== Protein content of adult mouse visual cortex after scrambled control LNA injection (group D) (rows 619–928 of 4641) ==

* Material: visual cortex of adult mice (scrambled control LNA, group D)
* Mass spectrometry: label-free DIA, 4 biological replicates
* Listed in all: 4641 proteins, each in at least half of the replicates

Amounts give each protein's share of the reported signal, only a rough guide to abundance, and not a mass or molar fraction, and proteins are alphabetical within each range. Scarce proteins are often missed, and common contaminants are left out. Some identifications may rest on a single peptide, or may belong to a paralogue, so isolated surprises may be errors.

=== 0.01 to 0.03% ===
* Aak1, AP2-associated protein kinase 1
* Aars1, Alanine--tRNA ligase, cytoplasmic
* Abi2, Abl interactor 2
* Acadl, Long-chain specific acyl-CoA dehydrogenase, mitochondrial
* Acly, ATP-citrate synthase
* Actn4, Alpha-actinin-4
* Actr1b, Beta-centractin
* Adam22, Disintegrin and metalloproteinase domain-containing protein 22
* Adap2, Arf-GAP with dual PH domain-containing protein 2
* Adh5, Alcohol dehydrogenase class-3
* Agk, Acylglycerol kinase, mitochondrial
* Ahcy, Adenosylhomocysteinase
* Akap5, A-kinase anchor protein 5
* Aldh1l1, Cytosolic 10-formyltetrahydrofolate dehydrogenase
* Aldh6a1, Methylmalonate-semialdehyde/malonate-semialdehyde dehydrogenase [acylating], mitochondrial
* Aldh7a1, Alpha-aminoadipic semialdehyde dehydrogenase
* Anp32a, Acidic leucine-rich nuclear phosphoprotein 32 family member A
* Ap3b2, AP-3 complex subunit beta-2
* Ap3d1, AP-3 complex subunit delta-1
* Arhgap1, Rho GTPase-activating protein 1
* Arpc5, Actin-related protein 2/3 complex subunit 5
* Atad3a, ATPase family AAA domain-containing protein 3A
* Atl1, Atlastin-1
* Atp1b3, Sodium/potassium-transporting ATPase subunit beta-3
* Atp6v0c, V-type proton ATPase 16 kDa proteolipid subunit c
* Atp6v1g2, V-type proton ATPase subunit G 2
* Auh, Methylglutaconyl-CoA hydratase, mitochondrial
* Bcor, BCL-6 corepressor
* Brk1, Protein BRICK1
* Btbd17, BTB/POZ domain-containing protein 17
* C2cd2l, Phospholipid transfer protein C2CD2L
* Cacna2d1, Voltage-dependent calcium channel subunit alpha-2/delta-1
* Cadm1, Cell adhesion molecule 1
* Cadm4, Cell adhesion molecule 4
* Camk2g, Calcium/calmodulin-dependent protein kinase type II subunit gamma
* Cand1, Cullin-associated NEDD8-dissociated protein 1
* Canx, Calnexin
* Cap1, Adenylyl cyclase-associated protein 1
* Carm1, Histone-arginine methyltransferase CARM1
* Cbx3, Chromobox protein homolog 3
* Cct2, T-complex protein 1 subunit beta
* Cct4, T-complex protein 1 subunit delta
* Cct6a, T-complex protein 1 subunit zeta
* Chchd3, MICOS complex subunit Mic19
* Chmp4b, Charged multivesicular body protein 4b
* Copb1, Coatomer subunit beta
* Coq5, 2-methoxy-6-polyprenyl-1,4-benzoquinol methylase, mitochondrial
* Coro1c, Coronin-1C
* Coro2b, Coronin-2B
* Cpne6, Copine-6
* Csnk2a1, Casein kinase II subunit alpha
* Ctsd, Cathepsin D
* Cyfip2, Cytoplasmic FMR1-interacting protein 2
* Cyrib, CYFIP-related Rac1 interactor B
* Dbn1, Drebrin
* Dbnl, Drebrin-like protein
* Dbt, Lipoamide acyltransferase component of branched-chain alpha-keto acid dehydrogenase complex, mitochondrial
* Dctn1, Dynactin subunit 1
* Dctn2, Dynactin subunit 2
* Ddb1, DNA damage-binding protein 1
* Dhx15, ATP-dependent RNA helicase DHX15
* Dhx29, ATP-dependent RNA helicase DHX29
* Diras2, GTP-binding protein Di-Ras2
* Dlg1, Disks large homolog 1
* Dlg2, Disks large homolog 2
* Dlgap4, Disks large-associated protein 4
* Dmxl2, DmX-like protein 2
* Dnajc5, DnaJ homolog subfamily C member 5
* Dnajc6, Auxilin
* Dpp10, Inactive dipeptidyl peptidase 10
* Dpp6, A-type potassium channel modulatory protein DPP6
* Dpysl5, Dihydropyrimidinase-related protein 5
* Dstn, Destrin
* Dync1li1, Cytoplasmic dynein 1 light intermediate chain 1
* Dynlrb1, Dynein light chain roadblock-type 1
* Eef1b, Elongation factor 1-beta
* Eftud2, 116 kDa U5 small nuclear ribonucleoprotein component
* Eif5a, Eukaryotic translation initiation factor 5A-1
* Eno3, Beta-enolase
* Enoph1, Enolase-phosphatase E1
* Ensa, Alpha-endosulfine
* Epb41l1, Band 4.1-like protein 1
* Epdr1, Mammalian ependymin-related protein 1
* Epn1, Epsin-1
* Exoc3, Exocyst complex component 3
* Fasn, Fatty acid synthase
* Fkbp2, Peptidyl-prolyl cis-trans isomerase FKBP2
* Fxyd1, Phospholemman
* Get3, ATPase GET3
* Glod4, Glyoxalase domain-containing protein 4
* Glrx, Glutaredoxin-1
* Gmfb, Glia maturation factor beta
* Gnaq, Guanine nucleotide-binding protein G(q) subunit alpha
* Gnas, Guanine nucleotide-binding protein G(s) subunit alpha isoforms short
* Gnaz, Guanine nucleotide-binding protein G(z) subunit alpha
* Gng7, Guanine nucleotide-binding protein G(I)/G(S)/G(O) subunit gamma-7
* Gnl1, Guanine nucleotide-binding protein-like 1
* Gphn, Gephyrin
* Gpr158, Metabotropic glycine receptor
* Gprin1, G protein-regulated inducer of neurite outgrowth 1
* Grb2, Growth factor receptor-bound protein 2
* Grin2b, Glutamate receptor ionotropic, NMDA 2B
* Grm2, Metabotropic glutamate receptor 2
* Grm3, Metabotropic glutamate receptor 3
* Gsta4, Glutathione S-transferase A4
* H3-5/H3-3a, Histone H3.3C
* Hadhb, Trifunctional enzyme subunit beta, mitochondrial
* Hapln1, Hyaluronan and proteoglycan link protein 1
* Hdgf, Hepatoma-derived growth factor
* Hdgfl3, Hepatoma-derived growth factor-related protein 3
* Hibadh, 3-hydroxyisobutyrate dehydrogenase, mitochondrial
* Hmgb1, High mobility group protein B1
* Hnrnpl, Heterogeneous nuclear ribonucleoprotein L
* Hnrnpm, Heterogeneous nuclear ribonucleoprotein M
* Hnrnpul2, Heterogeneous nuclear ribonucleoprotein U-like protein 2
* Homer1, Homer protein homolog 1
* Hook3, Protein Hook homolog 3
* Hp1bp3, Heterochromatin protein 1-binding protein 3
* Hsd17b10, 3-hydroxyacyl-CoA dehydrogenase type-2
* Icam5, Intercellular adhesion molecule 5
* Idh2, Isocitrate dehydrogenase [NADP], mitochondrial
* Itgav, Integrin alpha-V
* Itpka, Inositol-trisphosphate 3-kinase A
* Ivd, Isovaleryl-CoA dehydrogenase, mitochondrial
* Iws1, Protein IWS1 homolog
* Kbtbd11, Kelch repeat and BTB domain-containing protein 11
* Kcnab2, Voltage-gated potassium channel subunit beta-2
* Khdrbs3, KH domain-containing, RNA-binding, signal transduction-associated protein 3
* Khsrp, Far upstream element-binding protein 2
* Kif1a, Kinesin-like protein KIF1A
* Kif3b, Kinesin-like protein KIF3B
* Kng1, Kininogen-1
* Lancl1, Glutathione S-transferase LANCL1
* Lap3, Cytosol aminopeptidase
* Lmna, Prelamin-A/C
* Lmnb1, Lamin-B1
* Map2k1, Dual specificity mitogen-activated protein kinase kinase 1
* Map2k2, Dual specificity mitogen-activated protein kinase kinase 2
* Matr3, Matrin-3
* Me1, NADP-dependent malic enzyme
* Mobp, Myelin-associated oligodendrocyte basic protein
* Mpc2, Mitochondrial pyruvate carrier 2
* Mrpl13, Large ribosomal subunit protein uL13m
* mt-Nd3, NADH-ubiquinone oxidoreductase chain 3
* Mtarc2, Mitochondrial amidoxime reducing component 2
* Mtch2, Mitochondrial carrier homolog 2
* Mtpn, Myotrophin
* Myh10, Myosin-10
* Myh11, Myosin-11
* Myh9, Myosin-9
* Nae1, NEDD8-activating enzyme E1 regulatory subunit
* Nap1l1, Nucleosome assembly protein 1-like 1
* Ncam2, Neural cell adhesion molecule 2
* Nceh1, Neutral cholesterol ester hydrolase 1
* Ncl, Nucleolin
* Ncs1, Neuronal calcium sensor 1
* Ndufa1, NADH dehydrogenase [ubiquinone] 1 alpha subcomplex subunit 1
* Ndufa11, NADH dehydrogenase [ubiquinone] 1 alpha subcomplex subunit 11
* Ndufa12, NADH dehydrogenase [ubiquinone] 1 alpha subcomplex subunit 12
* Ndufa3, NADH dehydrogenase [ubiquinone] 1 alpha subcomplex subunit 3
* Ndufa5, NADH dehydrogenase [ubiquinone] 1 alpha subcomplex subunit 5
* Ndufa6, NADH dehydrogenase [ubiquinone] 1 alpha subcomplex subunit 6
* Ndufa7, NADH dehydrogenase [ubiquinone] 1 alpha subcomplex subunit 7
* Ndufab1, Acyl carrier protein, mitochondrial
* Ndufb3, NADH dehydrogenase [ubiquinone] 1 beta subcomplex subunit 3
* Ndufb6, NADH dehydrogenase [ubiquinone] 1 beta subcomplex subunit 6
* Ndufb7, NADH dehydrogenase [ubiquinone] 1 beta subcomplex subunit 7
* Ndufb9, NADH dehydrogenase [ubiquinone] 1 beta subcomplex subunit 9
* Ndufs6, NADH dehydrogenase [ubiquinone] iron-sulfur protein 6, mitochondrial
* Nedd8, Ubiquitin-like protein NEDD8
* Nefh, Neurofilament heavy polypeptide
* Nisch, Nischarin
* Nploc4, Nuclear protein localization protein 4 homolog
* Nrcam, Neuronal cell adhesion molecule
* Oat, Ornithine aminotransferase, mitochondrial
* Ola1, Obg-like ATPase 1
* Opa1, Dynamin-like GTPase OPA1, mitochondrial
* Orc5, Origin recognition complex subunit 5
* Osbpl1a, Oxysterol-binding protein-related protein 1
* Oxr1, Oxidation resistance protein 1
* Pa2g4, Proliferation-associated protein 2G4
* Pacs1, Phosphofurin acidic cluster sorting protein 1
* Pcca, Propionyl-CoA carboxylase alpha chain, mitochondrial
* Pcmt1, Protein-L-isoaspartate(D-aspartate) O-methyltransferase
* Pgm1, Phosphoglucomutase-1
* Pgm2l1, Glucose 1,6-bisphosphate synthase
* Pgp, Glycerol-3-phosphate phosphatase
* Phyhipl, Phytanoyl-CoA hydroxylase-interacting protein-like
* Pin1, Peptidyl-prolyl cis-trans isomerase NIMA-interacting 1
* Pip4k2a, Phosphatidylinositol 5-phosphate 4-kinase type-2 alpha
* Pip5k1c, Phosphatidylinositol 4-phosphate 5-kinase type-1 gamma
* Plec, Plectin
* Plxnb2, Plexin-B2
* Pmpcb, Mitochondrial-processing peptidase subunit beta
* Polr2i, DNA-directed RNA polymerase II subunit RPB9
* Ppid, Peptidyl-prolyl cis-trans isomerase D
* Ppm1h, Protein phosphatase 1H
* Ppme1, Protein phosphatase methylesterase 1
* Ppp1cc, Serine/threonine-protein phosphatase PP1-gamma catalytic subunit
* Ppp1r9b, Neurabin-2
* Ppp2r2a, Serine/threonine-protein phosphatase 2A 55 kDa regulatory subunit B alpha isoform
* Prep, Prolyl endopeptidase
* Prkacb, cAMP-dependent protein kinase catalytic subunit beta
* Prkar2b, cAMP-dependent protein kinase type II-beta regulatory subunit
* Prkcb, Protein kinase C beta type
* Prxl2a, Peroxiredoxin-like 2A
* Psma3, Proteasome subunit alpha type-3
* Psma5, Proteasome subunit alpha type-5
* Psma6, Proteasome subunit alpha type-6
* Psma7, Proteasome subunit alpha type-7
* Psmb1, Proteasome subunit beta type-1
* Psmb6, Proteasome subunit beta type-6
* Psmc2, 26S proteasome regulatory subunit 7
* Psmc4, 26S proteasome regulatory subunit 6B
* Ptms, Parathymosin
* Purg, Purine-rich element-binding protein gamma
* Pygl, Glycogen phosphorylase, liver form
* Rab11fip5, Rab11 family-interacting protein 5
* Rab5c, Ras-related protein Rab-5C
* Rabggta, Geranylgeranyl transferase type-2 subunit alpha
* Rala, Ras-related protein Ral-A
* Ranbp1, Ran-specific GTPase-activating protein
* Rap1gap2, Rap1 GTPase-activating protein 2
* Rap2a, Ras-related protein Rap-2a
* Rbmx, RNA-binding motif protein, X chromosome
* Rdx, Radixin
* Rhoa, Transforming protein RhoA
* Rida, 2-iminobutanoate/2-iminopropanoate deaminase
* Rnh1, Ribonuclease inhibitor
* Rogdi, Protein rogdi homolog
* Rph3a, Rabphilin-3A
* Rpl13a, Large ribosomal subunit protein uL13
* Rpl14, Large ribosomal subunit protein eL14
* Rpl15, Large ribosomal subunit protein eL15
* Rpl17, Large ribosomal subunit protein uL22
* Rpl19, Large ribosomal subunit protein eL19
* Rpl22, Large ribosomal subunit protein eL22
* Rpl23a, Large ribosomal subunit protein uL23
* Rpl24, Large ribosomal subunit protein eL24
* Rpl27, Large ribosomal subunit protein eL27
* Rpl3, Large ribosomal subunit protein uL3
* Rpl35, Large ribosomal subunit protein uL29
* Rpl4, Large ribosomal subunit protein uL4
* Rpl8, Large ribosomal subunit protein uL2
* Rplp0, Large ribosomal subunit protein uL10
* Rplp2, Large ribosomal subunit protein P2
* Rprd1b, Regulation of nuclear pre-mRNA domain-containing protein 1B
* Rps10, Small ribosomal subunit protein eS10
* Rps2, Small ribosomal subunit protein uS5
* Rps3a, Small ribosomal subunit protein eS1
* Rps7, Small ribosomal subunit protein eS7
* Rps8, Small ribosomal subunit protein eS8
* Rufy3, Protein RUFY3
* S100b, Protein S100-B
* Samm50, Sorting and assembly machinery component 50 homolog
* Sap25, Histone deacetylase complex subunit SAP25
* Sccpdh, Saccharopine dehydrogenase-like oxidoreductase
* Selenbp1, Methanethiol oxidase
* Sepsecs, O-phosphoseryl-tRNA(Sec) selenium transferase
* Set, Protein SET
* Sfpq, Splicing factor, proline- and glutamine-rich
* Sfxn5, Sideroflexin-5
* Sgip1, SH3-containing GRB2-like protein 3-interacting protein 1
* Sh3bgrl2, SH3 domain-binding glutamic acid-rich-like protein 2
* Sh3glb2, Endophilin-B2
* Slc2a1, Solute carrier family 2, facilitated glucose transporter member 1
* Slc2a3, Solute carrier family 2, facilitated glucose transporter member 3
* Slc30a3, Probable proton-coupled zinc antiporter SLC30A3
* Slc32a1, Vesicular inhibitory amino acid transporter
* Slc4a10, Sodium-driven chloride bicarbonate exchanger
* Slc6a11, Sodium- and chloride-dependent GABA transporter 3
* Slc6a17, Sodium-dependent neutral amino acid transporter SLC6A17
* Snx27, Sorting nexin-27
* Sptb, Spectrin beta chain, erythrocytic
* Srcin1, SRC kinase signaling inhibitor 1
* Sri, Sorcin
* Srr, Serine racemase
* Srsf2, Serine/arginine-rich splicing factor 2
* Srsf7, Serine/arginine-rich splicing factor 7
* St13, Hsc70-interacting protein
* Sumo3, Small ubiquitin-related modifier 3
* Syncrip, Heterogeneous nuclear ribonucleoprotein Q
* Synpo, Synaptopodin
* Syt12, Synaptotagmin-12
* Taldo1, Transaldolase
* Tardbp, TAR DNA-binding protein 43
* Tcp1, T-complex protein 1 subunit alpha
* Tecr, Very-long-chain enoyl-CoA reductase
* Tf, Serotransferrin
* Timm13, Mitochondrial import inner membrane translocase subunit Tim13
* Tktl1, Transketolase-like protein 1
* Tmem109, Voltage-gated monoatomic cation channel TMEM109
* Tmem65, Transmembrane protein 65
* Tmod2, Tropomodulin-2
* Tom1l2, TOM1-like protein 2
* Tomm22, Mitochondrial import receptor subunit TOM22 homolog
* Tpp2, Tripeptidyl-peptidase 2
* Tpt1, Translationally-controlled tumor protein
* Tspan2, Tetraspanin-2
* Tst, Thiosulfate sulfurtransferase
* Tstd3, Thiosulfate sulfurtransferase/rhodanese-like domain-containing protein 3
* Ttyh1, Protein tweety homolog 1
* Unc13a, Protein unc-13 homolog A
* Usp14, Ubiquitin carboxyl-terminal hydrolase 14
* Utp20, Small subunit processome component 20 homolog
* Vapa, Vesicle-associated membrane protein-associated protein A
* Vim, Vimentin
* Wasf1, Actin-binding protein WASF1
* Wbp2, WW domain-binding protein 2
* Wdr37, WD repeat-containing protein 37